Calmodulin-like protein 5 (CALML5), Homo sapiens

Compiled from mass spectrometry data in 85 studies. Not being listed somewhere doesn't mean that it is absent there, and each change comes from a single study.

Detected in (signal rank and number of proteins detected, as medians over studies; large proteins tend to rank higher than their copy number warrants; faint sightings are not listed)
• inner foreskin [#3 of 580 (1 study)]
• outer foreskin [#7 of 600 (1 study)]
• epidermis of skin equivalent [#19 of 3700 (1 study)]
• skin organoid epidermis [#40 of 7100 (1 study)]
• organotypic epidermis [#60 of 6700 (1 study)]
• stratum corneum [#46 of 1800 (2 studies, 33 to 60)]
• sweat [#36 of 920 (2 studies, 33 to 38)]
• skin epidermis [#27 of 240 (1 study)]
• buccal epithelial cells [#46 of 440 (1 study)]
• skin [#96 of 1800 (17 studies, middle half 35 to 200)]
• vagina (microbial community with Homo sapiens) [#59 of 520 (1 study)]
• anus [#140 of 2600 (1 study)]
• epidermis [#150 of 1400 (6 studies, 5 to 1300)]
• tumor interstitial fluid [#170 of 1400 (2 studies, 120 to 220)]
• fingerprint skin [#35 of 57 (1 study)]
• ocular surface [#210 of 1600 (1 study)]
• hair shaft [#120 of 440 (3 studies, 82 to 180)]
• dermal interstitial fluid [#220 of 1300 (1 study)]
• municipal wastewater influent (microbial community with Homo sapiens) [#580 of 9000 (1 study)]
• melanoma tumor [#330 of 2700 (1 study)]
• saliva [#190 of 640 (12 studies, middle half 100 to 240)]
• head and neck squamous cell carcinoma tumor [#830 of 9200 (1 study)]
• gingiva [#340 of 1400 (1 study)]
• melanoma [#710 of 6100 (2 studies, 170 to 1200)]
• cervix [#200 of 460 (1 study)]
• epidermal keratinocytes [#480 of 2600 (2 studies, 160 to 810)]
• skin dermal-epidermal junction [#300 of 920 (1 study)]
• dermis [#430 of 1800 (2 studies, 330 to 540)]
• oral squamous cell carcinoma tissue [#510 of 1700 (1 study)]
• A431 cells [#1100 of 6200 (2 studies, 530 to 1600)]
• oral squamous cell carcinoma [#910 of 4600 (1 study)]
• sputum [#600 of 1500 (2 studies, 370 to 820)]
• tonsil [#1200 of 5000 (1 study)]
• wound fluid [#480 of 750 (1 study)]
• dental plaque (microbial community with Homo sapiens) [#1000 of 2500 (1 study)]
• HGEK-16 gingival keratinocytes (Homo sapiens with Aggregatibacter aphrophilus) [#1400 of 3300 (1 study)]
• esophagus [#2000 of 5800 (3 studies, 640 to 3300)]
• HGEK-16 gingival keratinocytes (Homo sapiens with Aggregatibacter aphrophilus with Aggregatibacter actinomycetemcomitans) [#1500 of 3300 (1 study)]
• keratinocytes [#1800 of 4100 (2 studies, 1000 to 2600)]
• skin tumor [#1700 of 3500 (2 studies, 210 to 3300)]
• HGEK-16 gingival keratinocytes (Homo sapiens with Aggregatibacter actinomycetemcomitans) [#1700 of 3300 (1 study)]
• gingival crevicular fluid (Homo sapiens with microbial community) [#1500 of 2500 (1 study)]
• esophageal epithelium [#1700 of 2500 (1 study)]
• HGEK-16 gingival keratinocytes [#2000 of 3100 (1 study)]
• N/TERT-1 keratinocytes [#4500 of 6900 (1 study)]

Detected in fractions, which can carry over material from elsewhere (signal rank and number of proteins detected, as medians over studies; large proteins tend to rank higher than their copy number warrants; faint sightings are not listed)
• skin, amyloid fibril extract [#62 of 1900 (1 study)]
• skin, cellular extract [#200 of 1500 (1 study)]
• keratinocytes, culture medium [#230 of 1200 (1 study)]

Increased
• skin biopsies of human volunteers and psoriasis patients | psoriatic lesional skin vs healthy skin | 2.1x (n=5)
• skin biopsies of human volunteers and psoriasis patients | lesional vs normally looking skin of psoriasis patients | 1.7x (n=5)

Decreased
• esophageal biopsies from people | active eosinophilic esophagitis vs controls without active disease | 2.3x (n=15)
• full-thickness skin biopsies from leg wounds of healthy older adults | 2 days after wounding vs 1 day after wounding | 1.8x (n=14)
• full-thickness skin biopsies from leg wounds of healthy older adults | 7 days after wounding vs 1 day after wounding | 1.9x (n=14)